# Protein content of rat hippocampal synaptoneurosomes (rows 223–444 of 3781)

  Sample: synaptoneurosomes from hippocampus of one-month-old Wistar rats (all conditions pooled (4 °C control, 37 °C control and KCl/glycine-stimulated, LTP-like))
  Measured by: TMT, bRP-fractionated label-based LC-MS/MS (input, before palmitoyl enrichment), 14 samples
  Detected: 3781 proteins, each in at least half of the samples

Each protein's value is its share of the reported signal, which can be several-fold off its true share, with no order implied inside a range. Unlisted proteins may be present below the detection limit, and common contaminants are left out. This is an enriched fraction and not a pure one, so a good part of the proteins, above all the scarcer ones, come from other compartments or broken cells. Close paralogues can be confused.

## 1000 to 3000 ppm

| gene name | protein name |
| --- | --- |
| Dlg2 | Disks large homolog 2 |
| L1cam | Neural cell adhesion molecule L1 |
| Phb1 | Prohibitin 1 |
| Vamp2 | Vesicle-associated membrane protein 2 |

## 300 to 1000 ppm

| gene | name |
| --- | --- |
| A0A140TAA1 |  |
| Aak1 | AP2-associated protein kinase 1 |
| Aars1 | Alanine--tRNA ligase, cytoplasmic |
| Acad9 | Complex I assembly factor ACAD9, mitochondrial |
| Acot9 | Acyl-CoA thioesterase 9 |
| Acsbg1 | Long-chain-fatty-acid--CoA ligase ACSBG1 |
| Actn1 | F-actin cross-linking protein |
| Actn2 | Actinin alpha 2 |
| Actr1a | Alpha-centractin |
| Adam22 | ADAM metallopeptidase domain 22 |
| Add2 | Beta-adducin |
| Add3 | Gamma-adducin |
| Ahcyl1 | S-adenosylhomocysteine hydrolase-like protein 1 |
| Ak1 | Adenylate kinase isoenzyme 1 |
| Akr1a1 | Aldo-keto reductase family 1 member A1 |
| Aldh6a1 | Methylmalonate-semialdehyde/malonate-semialdehyde dehydrogenase [acylating], mitochondrial |
| Aldh7a1 | Alpha-aminoadipic semialdehyde dehydrogenase |
| Amph | Amphiphysin |
| Ank3 | Ankyrin-3 |
| Anxa6 | Annexin A6 |
| Ap3d1 | AP-3 complex subunit delta-1 |
| Arf1/Arf3 | ADP-ribosylation factor 1 |
| Arfgap1 | ADP-ribosylation factor GTPase-activating protein 1 |
| Arpc2 | Actin-related protein 2/3 complex subunit 2 |
| Atic | Bifunctional purine biosynthesis protein ATIC |
| Atp2b4 | Plasma membrane calcium-transporting ATPase 4 |
| Atp5pb | ATP synthase peripheral stalk subunit b, mitochondrial |
| Atp5po | ATP synthase peripheral stalk subunit OSCP, mitochondrial |
| Atp6v0d1 | V-type proton ATPase subunit |
| Atp6v1c1 | V-type proton ATPase subunit C 1 |
| Atp6v1g2 | V-type proton ATPase subunit G |
| Atp6v1h | V-type proton ATPase subunit H |
| Bcas1 | Breast carcinoma-amplified sequence 1 homolog |
| Bdh1 | D-beta-hydroxybutyrate dehydrogenase, mitochondrial |
| Bsg | Basigin |
| Ca2 | Carbonic anhydrase 2 |
| Cap2 | Adenylyl cyclase-associated protein 2 |
| Capza2 | F-actin-capping protein subunit alpha-2 |
| Capzb | F-actin-capping protein subunit beta |
| Caskin1 | Caskin-1 |
| Cct3 | T-complex protein 1 subunit gamma |
| Cct5 | T-complex protein 1 subunit epsilon |
| Cct6a | T-complex protein 1 subunit zeta |
| Cct7 | T-complex protein 1 subunit eta |
| Cct8 | T-complex protein 1 subunit theta |
| Cisd1 | CDGSH iron-sulfur domain-containing protein 1 |
| Clasp2 | CLIP-associating protein 2 |
| Cndp2 | Cytosolic non-specific dipeptidase |
| Cntnap1 | Contactin-associated protein 1 |
| Coro1a | Coronin-1A |
| Cox5b | Cytochrome c oxidase subunit 5B, mitochondrial |
| Cox6c2 | Cytochrome c oxidase subunit 6C-2 |
| Cpe | Carboxypeptidase E |
| Cpne7 | Copine-7 |
| Crym | Ketimine reductase mu-crystallin |
| Ctnna1 | Catenin alpha-1 |
| Ctnnb1 | Catenin beta-1 |
| Cttn | Src substrate cortactin |
| Cyc1 | Cytochrome c-1 |
| Cycs | Cytochrome c, somatic |
| Cyfip1 | Cytoplasmic FMR1-interacting protein |
| Dbn1 | Drebrin |
| Dctn2 | Dynactin subunit 2 |
| Dlat | Dihydrolipoyllysine-residue acetyltransferase component of pyruvate dehydrogenase complex, mitochondrial |
| Dlg3 | Disks large homolog 3 |
| Dnajc6 | Auxilin |
| Dync1li1 | Cytoplasmic dynein 1 light intermediate chain 1 |
| Eef1a1 | Elongation factor 1-alpha 1 |
| Ehd3 | EH domain-containing protein 3 |
| Epb41l2 | Erythrocyte membrane protein band 4.1-like 2 |
| Epha4 | Receptor protein-tyrosine kinase |
| Etfdh | Electron transfer flavoprotein-ubiquinone oxidoreductase, mitochondrial |
| Fabp7 | Fatty acid-binding protein, brain |
| Flot2 | Flotillin-2 |
| Gad2 | Glutamate decarboxylase 2 |
| Gdi2 | Rab GDP dissociation inhibitor beta |
| Gja1 | Gap junction alpha-1 protein |
| Gnai1 | Guanine nucleotide-binding protein G(i) subunit alpha-1 |
| Gpd2 | Glycerol-3-phosphate dehydrogenase, mitochondrial |
| Gpm6a | Neuronal membrane glycoprotein M6-a |
| Gpr158 | Metabotropic glycine receptor |
| Gria1 | Glutamate receptor 1 |
| Grm3 | Metabotropic glutamate receptor 3 |
| Gsn | Gelsolin |
| Gstm1 | Glutathione S-transferase Mu 1 |
| Gstm7 | Glutathione S-transferase Mu 7 |
| H1-4 | Histone H1.4 |
| H2bc1 | Histone H2B type 1 |
| H4c2 | Histone H4 |
| Hadhb | Trifunctional enzyme subunit beta, mitochondrial |
| Hebp1 | Heme-binding protein 1 |
| Hnrnpa2b1 | Heterogeneous nuclear ribonucleoproteins A2/B1 |
| Hnrnpl | Heterogeneous nuclear ribonucleoprotein L |
| Hnrnpu | Heterogeneous nuclear ribonucleoprotein U |
| Hpca | Neuron-specific calcium-binding protein hippocalcin |
| Hras | GTPase HRas |
| Hsd17b4 | Peroxisomal multifunctional enzyme type 2 |
| Hspa4l | Heat shock 70 kDa protein 4L |
| Hspe1 | 10 kDa heat shock protein, mitochondrial |
| Hyou1 | Hypoxia up-regulated protein 1 |
| Icam5 | Intercellular adhesion molecule 5 |
| Idh1 | Isocitrate dehydrogenase [NADP] cytoplasmic |
| Idh3a | Isocitrate dehydrogenase [NAD] subunit alpha, mitochondrial |
| Ina | Alpha-internexin |
| Ivd | Isovaleryl-CoA dehydrogenase, mitochondrial |
| Lmna | Prelamin-A/C |
| Lonp1 | Lon protease homolog, mitochondrial |
| Madd | MAP kinase-activating death domain protein |
| Maoa | Amine oxidase [flavin-containing] A |
| Maob | Amine oxidase [flavin-containing] B |
| Map2k1 | Dual specificity mitogen-activated protein kinase kinase 1 |
| Map4 | Microtubule-associated protein 4 |
| Mapk1 | Mitogen-activated protein kinase 1 |
| Mapre1 | Microtubule-associated protein RP/EB family member 1 |
| Mapre2 | Microtubule-associated protein RP/EB family member 2 |
| Mapre3 | Microtubule-associated protein RP/EB family member 3 |
| Marcks | Myristoylated alanine-rich C-kinase substrate |
| Matr3 | Matrin-3 |
| Myo18a | Unconventional myosin-XVIIIa |
| Napa | Alpha-soluble NSF attachment protein |
| Ncam2 | Neural cell adhesion molecule 2 |
| Ncl | Nucleolin |
| Ndrg2 | NDRG family member 2 |
| Ndufa10 | NADH dehydrogenase [ubiquinone] 1 alpha subcomplex subunit 10, mitochondrial |
| Ndufa13 | NADH dehydrogenase [ubiquinone] 1 alpha subcomplex subunit 13 |
| Ndufa4 |  |
| Ndufa5 | NADH dehydrogenase [ubiquinone] 1 alpha subcomplex subunit 5 |
| Ndufa9 | NADH dehydrogenase [ubiquinone] 1 alpha subcomplex subunit 9, mitochondrial |
| Ndufb10 | NADH dehydrogenase [ubiquinone] 1 beta subcomplex subunit 10 |
| Ndufb5 | NADH dehydrogenase [ubiquinone] 1 beta subcomplex subunit 5, mitochondrial |
| Ndufs2 | NADH dehydrogenase [ubiquinone] iron-sulfur protein 2, mitochondrial |
| Nefl | Neurofilament light polypeptide |
| Nefm | Neurofilament medium polypeptide |
| Negr1 | Neuronal growth regulator 1 |
| Nherf1 | Na(+)/H(+) exchange regulatory cofactor NHE-RF1 |
| Nrxn1 | Neurexin-1 |
| Nt5dc3 | 5'-nucleotidase domain containing 3 |
| Ntm | Neurotrimin |
| Opcml | Opioid-binding protein/cell adhesion molecule |
| Pafah1b1 | Platelet-activating factor acetylhydrolase IB subunit alpha |
| Pak3 | Serine/threonine-protein kinase PAK 3 |
| Pcdh1 | Protocadherin 1 |
| Pcyox1 | Prenylcysteine oxidase 1 |
| Pdhb | Pyruvate dehydrogenase E1 component subunit beta, mitochondrial |
| Pdia6 | Protein disulfide-isomerase A6 |
| Pfn1 | Profilin-1 |
| Pfn2 | Profilin-2 |
| Phb2 | Prohibitin-2 |
| Phgdh | D-3-phosphoglycerate dehydrogenase |
| Plppr4 | Phospholipid phosphatase-related protein type 4 |
| Plxna1 |  |
| Ppfia3 | Liprin-alpha-3 |
| Ppib | Peptidyl-prolyl cis-trans isomerase B |
| Ppp1r7 | Protein phosphatase 1 regulatory subunit 7 |
| Ppp1r9b | Neurabin-2 |
| Ppp2r1a | Protein phosphatase 2 scaffold subunit A alpha |
| Ppp3r1 | Calcineurin subunit B type 1 |
| Prdx1 | Peroxiredoxin-1 |
| Prdx2 | Peroxiredoxin-2 |
| Prdx5 | Peroxiredoxin-5, mitochondrial |
| Prdx6 | Peroxiredoxin-6 |
| Prkacb | cAMP-dependent protein kinase catalytic subunit beta |
| Prkar2b | cAMP-dependent protein kinase type II-beta regulatory subunit |
| Prkcb | Protein kinase C beta type |
| Ptprd |  |
| Pygm | Glycogen phosphorylase, muscle form |
| Rab14 | Ras-related protein Rab-14 |
| Rab1A | Ras-related protein Rab-1A |
| Rab2a | small monomeric GTPase |
| Rab6a | Ras-related protein Rab-6A |
| Rab7a | Ras-related protein Rab-7a |
| Rac1 | Ras-related C3 botulinum toxin substrate 1 |
| Rala | Ras-related protein Ral-A |
| Ran/Rasl2-9 | GTP-binding nuclear protein Ran |
| Rap1b | Ras-related protein Rap-1b |
| Rap1gds1 | Rap1 GTPase-GDP dissociation stimulator 1 |
| Rock2 | Rho-associated protein kinase 2 |
| Rplp0 | Large ribosomal subunit protein uL10 |
| Rpn1 | Dolichyl-diphosphooligosaccharide--protein glycosyltransferase subunit 1 |
| Rps27a/Ubc/Ubb/… | Ubiquitin-ribosomal protein eS31 fusion protein |
| Rrbp1 | Ribosome-binding protein 1 |
| Scn2a | Sodium channel protein type 2 subunit alpha |
| Scp2 | Sterol carrier protein 2 |
| Sdha | Succinate dehydrogenase [ubiquinone] flavoprotein subunit, mitochondrial |
| Septin2 | Septin-2 |
| Septin3 | Neuronal-specific septin-3 |
| Septin5 | Septin |
| Sfxn3 | Sideroflexin-3 |
| Sirpa | Tyrosine-protein phosphatase non-receptor type substrate 1 |
| Slc1a3 | Excitatory amino acid transporter 1 |
| Slc25a11 | Mitochondrial 2-oxoglutarate/malate carrier protein |
| Slc25a12 | Electrogenic aspartate/glutamate antiporter SLC25A12, mitochondrial |
| Slc3a2 | Amino acid transporter heavy chain SLC3A2 |
| Slc4a4 | Anion exchange protein |
| Slc6a1 | Sodium- and chloride-dependent GABA transporter 1 |
| Slc8a1 | Sodium/calcium exchanger 1 |
| Snca | Alpha-synuclein |
| Stx1a | Syntaxin-1A |
| Suclg1 | Succinate--CoA ligase [ADP/GDP-forming] subunit alpha, mitochondrial |
| Sv2a | Synaptic vesicle glycoprotein 2A |
| Syngap1 | Ras/Rap GTPase-activating protein SynGAP |
| Tagln3 | Transgelin-3 |
| Tcp1 | T-complex protein 1 subunit alpha |
| Tnc | Tenascin |
| Tnik | non-specific serine/threonine protein kinase |
| Tomm70 | Mitochondrial import receptor subunit TOM70 |
| Tpp2 | Tripeptidyl-peptidase 2 |
| Tspan7 | Tetraspanin |
| Tubb5 | Tubulin beta-5 chain |
| Tufm | Elongation factor Tu, mitochondrial |
| Ugp2 | UTP--glucose-1-phosphate uridylyltransferase |
| Vapa | Vesicle-associated membrane protein-associated protein A |
| Vim | Vimentin |
| Vsnl1 | Visinin-like protein 1 |
| Wdr7 | WD repeat-containing protein 7 |
| Wfs1 | Wolframin ER transmembrane glycoprotein |
| Ywhab | 14-3-3 protein beta/alpha |
| Ywhaq | 14-3-3 protein theta |